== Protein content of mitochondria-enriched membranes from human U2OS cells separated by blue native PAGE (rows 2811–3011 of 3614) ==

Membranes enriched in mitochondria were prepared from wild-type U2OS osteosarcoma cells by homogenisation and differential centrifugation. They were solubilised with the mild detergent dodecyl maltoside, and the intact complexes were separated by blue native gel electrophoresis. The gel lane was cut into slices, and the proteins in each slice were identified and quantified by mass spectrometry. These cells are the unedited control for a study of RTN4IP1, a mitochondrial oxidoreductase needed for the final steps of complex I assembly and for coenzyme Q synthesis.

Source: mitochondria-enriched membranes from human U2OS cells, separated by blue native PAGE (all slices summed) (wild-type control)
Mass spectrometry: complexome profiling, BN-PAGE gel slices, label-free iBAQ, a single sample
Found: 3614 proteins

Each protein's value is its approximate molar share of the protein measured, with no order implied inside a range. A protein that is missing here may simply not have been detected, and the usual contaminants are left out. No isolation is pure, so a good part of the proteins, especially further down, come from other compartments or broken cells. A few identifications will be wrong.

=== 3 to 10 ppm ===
ATP-binding cassette sub-family C member 3 (ABCC3): annotated in: basolateral cell membrane and basal cell membrane; Lysosomal cobalamin transporter ABCD4 (ABCD4): annotated in: endoplasmic reticulum and lysosome; Broad substrate specificity ATP-binding cassette transporter ABCG2 (ABCG2): annotated in: cell membrane and apical cell membrane; Acetyl-CoA carboxylase 1 (ACACA): annotated in: cytoplasm and cytosol; Aminoacylase-1 (ACY1): annotated in: cytoplasm; Adhesion G protein-coupled receptor L2 (ADGRL2): annotated in: postsynaptic cell membrane; Dol-P-Glc:Glc(2)Man(9)GlcNAc(2)-PP-Dol alpha-1,2-glucosyltransferase (ALG10B/ALG10): annotated in: endoplasmic reticulum; Alpha-1,2-mannosyltransferase ALG9 (ALG9): annotated in: endoplasmic reticulum; Nucleic acid dioxygenase ALKBH1 (ALKBH1): annotated in: nucleus and mitochondrion; Alsin (ALS2); Alpha-methylacyl-CoA racemase (AMACR): annotated in: peroxisome and mitochondrion; AP-3 complex subunit mu-1 (AP3M1/AP3M2): annotated in: Golgi and cytoplasmic vesicle membrane; MICOS complex subunit MIC27 (APOOL): annotated in: mitochondrion; DCC-interacting protein 13-alpha (APPL1): annotated in: early endosome membrane and nucleus; ADP-ribosylation factor-like protein 6 (ARL6): annotated in: cell projection and cilium membrane; Armadillo repeat-containing X-linked protein 1 (ARMCX1): annotated in: mitochondrion; Asparagine synthetase [glutamine-hydrolyzing] (ASNS); Attractin (ATRN): annotated in: cell membrane and secreted; Large proline-rich protein BAG6 (BAG6): annotated in: cytoplasm and cytosol; BRCA2 and CDKN1A-interacting protein (BCCIP): annotated in: nucleus and cytoplasm; BRO1 domain-containing protein BROX (BROX): annotated in: nucleus; Coiled-coil domain-containing protein 6 (CCDC6): annotated in: cytoplasm and cytoskeleton; Cerebral cavernous malformations 2 protein (CCM2): annotated in: cytoplasm; Cyclin-dependent kinase 9 (CDK9): annotated in: nucleus and cytoplasm.
CLIP-associating protein 2 (CLASP2): annotated in: cytoplasm and cytoskeleton; H(+)/Cl(-) exchange transporter 6 (CLCN6): annotated in: late endosome membrane; Clathrin interactor 1 (CLINT1): annotated in: cytoplasm and perinuclear region; CAP-Gly domain-containing linker protein 1 (CLIP1): annotated in: cytoplasm and cytoskeleton; Clathrin light chain B (CLTB): annotated in: cytoplasmic vesicle membrane and membrane; Conserved oligomeric Golgi complex subunit 5 (COG5): annotated in: cytoplasm and cytosol; Conserved oligomeric Golgi complex subunit 7 (COG7): annotated in: Golgi; Collagen alpha-2(VI) chain (COL6A2): annotated in: secreted and extracellular space; COMM domain-containing protein 8 (COMMD8): annotated in: cytoplasm and nucleus; COP9 signalosome complex subunit 7b (COPS7B): annotated in: cytoplasm and nucleus; Coronin-7 (CORO7): annotated in: Golgi and cytoplasmic vesicle; Carboxypeptidase Q (CPQ): annotated in: endoplasmic reticulum and Golgi; Cleavage and polyadenylation specificity factor subunit 1 (CPSF1): annotated in: nucleus and nucleoplasm; Cullin-3 (CUL3): annotated in: nucleus and Golgi; Homeobox protein cut-like 1 (CUX1): annotated in: nucleus; Dehydrogenase/reductase SDR family member 1 (DHRS1): annotated in: endoplasmic reticulum; Disks large homolog 5 (DLG5): annotated in: cell junction and cell membrane; Dynein axonemal assembly factor 5 (DNAAF5): annotated in: cytoplasm and dynein axonemal particle; DnaJ homolog subfamily B member 12 (DNAJB12): annotated in: endoplasmic reticulum and nucleus; DnaJ homolog subfamily C member 1 (DNAJC1): annotated in: endoplasmic reticulum and nucleus; DnaJ homolog subfamily C member 7 (DNAJC7): annotated in: cytoplasm and nucleus; Dedicator of cytokinesis protein 1 (DOCK1): annotated in: cytoplasm and membrane; tRNA-dihydrouridine(20) synthase [NAD(P)+]-like (DUS2): annotated in: cytoplasm and endoplasmic reticulum; Extracellular matrix protein 1 (ECM1): annotated in: secreted and extracellular space.
116 kDa U5 small nuclear ribonucleoprotein component (EFTUD2): annotated in: nucleus; Translation initiation factor eIF2B subunit alpha (EIF2B1): annotated in: cytoplasm and cytosol; Protein ELFN1 (ELFN1): annotated in: membrane and cell projection; Emerin (EMD): annotated in: nucleus; Ectonucleotide pyrophosphatase/phosphodiesterase family member 1 (ENPP1): annotated in: cell membrane and basolateral cell membrane; Band 4.1-like protein 1 (EPB41L1): annotated in: cytoplasm and cytoskeleton; Epsin-2 (EPN2): annotated in: cytoplasm and cytoplasmic vesicle; Exocyst complex component 3 (EXOC3): annotated in: cytoplasm and perinuclear region; Exosome complex component RRP41 (EXOSC4): annotated in: cytoplasm and nucleus; Uncharacterized protein FAM241A (FAM241A): annotated in: membrane; FERM, ARHGEF and pleckstrin domain-containing protein 1 (FARP1): annotated in: cell membrane and synapse; Peptidyl-prolyl cis-trans isomerase FKBP14 (FKBP14): annotated in: endoplasmic reticulum; Forkhead box protein K1 (FOXK1): annotated in: nucleus and cytoplasm; Fibrous sheath-interacting protein 2 (FSIP2); Far upstream element-binding protein 3 (FUBP3): annotated in: nucleus; RNA-binding protein FXR1 (FXR1): annotated in: cytoplasm and cytoplasmic ribonucleoprotein granule; UDP-glucose 4-epimerase (GALE); Polypeptide N-acetylgalactosaminyltransferase 6 (GALNT6): annotated in: Golgi; Glutamine amidotransferase-like class 1 domain-containing protein 1 (GATD1): annotated in: secreted and early endosome; GRIP and coiled-coil domain-containing protein 2 (GCC2): annotated in: cytoplasm and Golgi; GRB10-interacting GYF protein 2 (GIGYF2); Golgin subfamily A member 1 (GOLGA1): annotated in: Golgi and cytoplasmic vesicle; Golgi integral membrane protein 4 (GOLIM4): annotated in: Golgi and endosome membrane; Protein GOLM2 (GOLM2): annotated in: membrane.
Glutamate receptor ionotropic, delta-1 (GRID1): annotated in: postsynaptic cell membrane; Progranulin (GRN): annotated in: secreted and lysosome; Gasdermin-E (GSDME): annotated in: cell membrane and cytoplasm; Histone acetyltransferase type B catalytic subunit (HAT1): annotated in: nucleus and mitochondrion; Haloacid dehalogenase-like hydrolase domain-containing protein 2 (HDHD2); E3 ubiquitin-protein ligase HECTD1 (HECTD1); Huntingtin-interacting protein 1 (HIP1): annotated in: cytoplasm and nucleus; E3 ubiquitin-protein ligase HUWE1 (HUWE1): annotated in: cytoplasm and nucleus; Interleukin-1 receptor accessory protein-like 1 (IL1RAPL1): annotated in: cell membrane and cytoplasm; Ras GTPase-activating-like protein IQGAP3 (IQGAP3); Integrin alpha-1 (ITGA1): annotated in: membrane; BTB/POZ domain-containing protein KCTD3 (KCTD3): annotated in: cell membrane; Serine beta-lactamase-like protein LACTB, mitochondrial (LACTB): annotated in: mitochondrion; LanC-like protein 2 (LANCL2): annotated in: nucleus and cytoplasm; Plastin-2 (LCP1): annotated in: cytoplasm and cytoskeleton; Leucine-rich repeat-containing protein 47 (LRRC47); Endoplasmic reticulum mannosyl-oligosaccharide 1,2-alpha-mannosidase (MAN1B1): annotated in: endoplasmic reticulum; Dual specificity mitogen-activated protein kinase kinase 2 (MAP2K2): annotated in: cytoplasm and membrane; Mitogen-activated protein kinase 8 (MAPK8): annotated in: cytoplasm and nucleus; Protein MEMO1 (MEMO1); Molybdate-anion transporter (MFSD5): annotated in: cell membrane; Melanoma inhibitory activity protein 2 (MIA2): annotated in: endoplasmic reticulum; Mixed lineage kinase domain-like protein (MLKL): annotated in: cytoplasm and cell membrane; MMS19 nucleotide excision repair protein homolog (MMS19): annotated in: nucleus and cytoplasm.
Motile sperm domain-containing protein 2 (MOSPD2): annotated in: endoplasmic reticulum; Ribosome-recycling factor, mitochondrial (MRRF): annotated in: mitochondrion; DNA mismatch repair protein Msh2 (MSH2): annotated in: nucleus and chromosome; DNA mismatch repair protein Msh6 (MSH6): annotated in: nucleus and chromosome; RNA-binding protein Musashi homolog 2 (MSI2): annotated in: cytoplasm; Metastasis-associated protein MTA1 (MTA1): annotated in: nucleus and cytoplasm; Poly(A) RNA polymerase, mitochondrial (MTPAP): annotated in: cytoplasm and mitochondrion; Major vault protein (MVP): annotated in: cytoplasm and nucleus; Myosin-7 (MYH7/MYH6/MYH8/…): annotated in: cytoplasm and myofibril; NEDD8-activating enzyme E1 regulatory subunit (NAE1): annotated in: cell membrane; Adaptin ear-binding coat-associated protein 2 (NECAP2): annotated in: cytoplasmic vesicle and clathrin-coated vesicle membrane; Neudesin (NENF): annotated in: secreted and extracellular space; Nucleoside diphosphate kinase homolog 7 (NME7): annotated in: cytoplasm and cytoskeleton; Neurogenic locus notch homolog protein 2 (NOTCH2): annotated in: cell membrane and nucleus; Nuclear pore membrane glycoprotein 210 (NUP210): annotated in: nucleus and nuclear pore complex; Nuclear pore complex protein Nup85 (NUP85): annotated in: nucleus and nuclear pore complex; Oxysterol-binding protein 1 (OSBP): annotated in: cytoplasm and cytosol; Oxysterol-binding protein-related protein 3 (OSBPL3): annotated in: endoplasmic reticulum and cytoplasm; Oxidoreductase NAD-binding domain-containing protein 1 (OXNAD1); Paralemmin-1 (PALM): annotated in: cell membrane and cell projection; PRKC apoptosis WT1 regulator protein (PAWR): annotated in: cytoplasm and nucleus; Pterin-4-alpha-carbinolamine dehydratase (PCBD1): annotated in: cytoplasm and nucleus; All trans-polyprenyl-diphosphate synthase PDSS1 (PDSS1): annotated in: mitochondrion; 6-phosphogluconolactonase (PGLS): annotated in: cytoplasm.
CDP-diacylglycerol--glycerol-3-phosphate 3-phosphatidyltransferase, mitochondrial (PGS1): annotated in: mitochondrion; Phosphatase and actin regulator 4 (PHACTR4): annotated in: cytoplasm and cell projection; Phospholipase A-2-activating protein (PLAA): annotated in: nucleus and cytoplasm; 1-phosphatidylinositol 4,5-bisphosphate phosphodiesterase beta-1 (PLCB1): annotated in: nucleus and cytoplasm; Plastin-1 (PLS1): annotated in: cytoplasm and cell projection; Plexin-D1 (PLXND1): annotated in: cell membrane and cell projection; Patatin-like phospholipase domain-containing protein 6 (PNPLA6): annotated in: endoplasmic reticulum; DNA-directed RNA polymerase, mitochondrial (POLRMT): annotated in: mitochondrion; Phosphopantothenate--cysteine ligase (PPCS); Peptidyl-prolyl cis-trans isomerase H (PPIH): annotated in: nucleus and cytoplasm; Protein phosphatase 1A (PPM1A): annotated in: nucleus and cytoplasm; RelA-associated inhibitor (PPP1R13L): annotated in: cytoplasm and nucleus; Protein phosphatase 1 regulatory subunit 21 (PPP1R21): annotated in: early endosome; Prolyl endopeptidase (PREP): annotated in: cytoplasm; Prolyl endopeptidase-like (PREPL): annotated in: cytoplasm and cytosol; 5'-AMP-activated protein kinase subunit beta-1 (PRKAB1); Proline-rich protein 11 (PRR11): annotated in: cytoplasm and nucleus; 26S proteasome non-ATPase regulatory subunit 10 (PSMD10): annotated in: cytoplasm and nucleus; Prostacyclin synthase (PTGIS): annotated in: endoplasmic reticulum; Receptor-type tyrosine-protein phosphatase kappa (PTPRK): annotated in: cell junction and adherens junction; Ras-related protein Rab-19 (RAB19): annotated in: cell membrane; E3 SUMO-protein ligase RanBP2 (RANBP2): annotated in: nucleus and nuclear pore complex; Rap1 GTPase-GDP dissociation stimulator 1 (RAP1GDS1): annotated in: cytoplasm and cytosol; Ras association domain-containing protein 8 (RASSF8).
RNA-binding protein 27 (RBM27): annotated in: cytoplasm and nucleus; Retinol-binding protein 1 (RBP1): annotated in: cytoplasm and lipid droplet; Inactive rhomboid protein 2 (RHBDF2): annotated in: endoplasmic reticulum and cell membrane; Regulator of MON1-CCZ1 complex (RMC1): annotated in: lysosome and late endosome membrane; Rho-related GTP-binding protein RhoE (RND3): annotated in: Golgi; E3 ubiquitin-protein ligase BRE1B (RNF40): annotated in: nucleus; Tyrosine-protein kinase transmembrane receptor ROR2 (ROR2): annotated in: cell membrane; RRP12-like protein (RRP12): annotated in: nucleus and nucleolus; Protein Smaug homolog 2 (SAMD4B): annotated in: cytoplasm and nucleus; Sterol regulatory element-binding protein cleavage-activating protein (SCAP): annotated in: endoplasmic reticulum and Golgi; Epimerase family protein SDR39U1 (SDR39U1); SEC23-interacting protein (SEC23IP): annotated in: cytoplasmic vesicle and copii-coated vesicle membrane; Protein adenylyltransferase SelO, mitochondrial (SELENOO): annotated in: mitochondrion; Leukocyte elastase inhibitor (SERPINB1/SERPINB8/SERPINB9/…): annotated in: secreted and cytoplasm; Seizure 6-like protein 2 (SEZ6L2): annotated in: cell membrane and endoplasmic reticulum; Splicing factor 3B subunit 2 (SF3B2): annotated in: nucleus; Vesicle transport protein SFT2C (SFT2D3): annotated in: membrane; Serine hydroxymethyltransferase, cytosolic (SHMT1): annotated in: cytoplasm; Sialate O-acetylesterase (SIAE): annotated in: lysosome and cytoplasm; Sodium/hydrogen exchanger 6 (SLC9A6): annotated in: endosome membrane and recycling endosome membrane; STE20-like serine/threonine-protein kinase (SLK): annotated in: cytoplasm; Protein-lysine N-trimethyltransferase SMYD5 (SMYD5): annotated in: cytoplasm; Sperm-associated antigen 7 (SPAG7): annotated in: nucleus; Mitochondrial inner membrane m-AAA protease component paraplegin (SPG7): annotated in: mitochondrion.
Sequestosome-1 (SQSTM1): annotated in: cytoplasmic vesicle and autophagosome; Signal recognition particle subunit SRP72 (SRP72): annotated in: cytoplasm and endoplasmic reticulum; Serine/threonine-protein kinase 26 (STK26/STK25): annotated in: cytoplasm and Golgi; Sulfite oxidase, mitochondrial (SUOX): annotated in: mitochondrion; Switch-associated protein 70 (SWAP70): annotated in: cytoplasm and cell membrane; TGF-beta-activated kinase 1 and MAP3K7-binding protein 1 (TAB1): annotated in: cytoplasm and cytosol; Transcription elongation regulator 1 (TCERG1): annotated in: nucleus; Tudor and KH domain-containing protein (TDRKH): annotated in: cytoplasm and mitochondrion; Talin-2 (TLN2): annotated in: cytoplasm and cell junction; Trimeric intracellular cation channel type B (TMEM38B): annotated in: endoplasmic reticulum; Transmembrane and ubiquitin-like domain-containing protein 1 (TMUB1): annotated in: membrane and postsynaptic cell membrane; 182 kDa tankyrase-1-binding protein (TNKS1BP1): annotated in: nucleus and cytoplasm; TP53-binding protein 1 (TP53BP1): annotated in: nucleus and chromosome; Pachytene checkpoint protein 2 homolog (TRIP13); tRNA (uracil-5-)-methyltransferase homolog B (TRMT2B): annotated in: mitochondrion; Gamma-tubulin complex component 3 (TUBGCP3): annotated in: cytoplasm and cytoskeleton; Thioredoxin domain-containing protein 9 (TXNDC9): annotated in: cytoplasm and nucleus; Ubiquitin-conjugating enzyme E2 J1 (UBE2J1): annotated in: endoplasmic reticulum; Ubiquitin-conjugating enzyme E2 variant 3 (UEVLD); Protein unc-13 homolog D (UNC13D): annotated in: cytoplasm and membrane; Ubiquinol-cytochrome c reductase complex assembly factor 4 (UQCC4): annotated in: mitochondrion; Ubiquitin carboxyl-terminal hydrolase 39 (USP39): annotated in: nucleus; Vacuolar protein sorting-associated protein 11 homolog (VPS11): annotated in: endosome and late endosome membrane; Intermembrane lipid transfer protein VPS13A (VPS13A): annotated in: mitochondrion and endoplasmic reticulum.
Vacuolar protein sorting-associated protein 26B (VPS26B): annotated in: cytoplasm and membrane; Vacuolar protein sorting-associated protein 4A (VPS4A): annotated in: late endosome membrane and midbody; Vacuolar protein sorting-associated protein 4B (VPS4B): annotated in: late endosome membrane; von Willebrand factor A domain-containing protein 8 (VWA8): annotated in: mitochondrion and peroxisome; Tryptophan--tRNA ligase, mitochondrial (WARS2): annotated in: mitochondrion; WD repeat-containing protein 81 (WDR81): annotated in: early endosome membrane and late endosome membrane; Exportin-5 (XPO5): annotated in: nucleus and cytoplasm; Zinc finger C2HC domain-containing protein 1A (ZC2HC1A); Zinc finger protein 638 (ZNF638): annotated in: nucleus.